Gallus gallus CARD domain-containing protein (BCL10) [R4GI14]

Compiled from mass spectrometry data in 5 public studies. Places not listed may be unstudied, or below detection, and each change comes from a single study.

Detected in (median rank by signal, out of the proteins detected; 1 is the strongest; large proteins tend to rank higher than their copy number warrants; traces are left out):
  bursa of Fabricius (Gallus gallus with Reticuloendotheliosis virus); #2600 of 5600 (1 study)
  DT40 cells; #2800 of 6100 (1 study)
  chondrogenic micromass culture; #3100 of 5900 (1 study)

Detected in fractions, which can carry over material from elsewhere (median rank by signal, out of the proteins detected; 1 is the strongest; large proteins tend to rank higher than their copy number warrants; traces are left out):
  DT40 cells, chromatin; #1400 of 5700 (1 study)

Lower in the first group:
  chondrogenic micromass cultures from chicken embryonic limb bud chondroprogenitor cells | day 6 vs day 1 of chondrogenic culture | 4.9x (n=3)

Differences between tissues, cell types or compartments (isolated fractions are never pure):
  Gallus gallus embryo cells | migrasomes (collagen) vs cell body | 2.1x lower (n=3)
  Gallus gallus embryo cells | migrasomes (trypsin) vs cell body | 2.3x lower (n=2)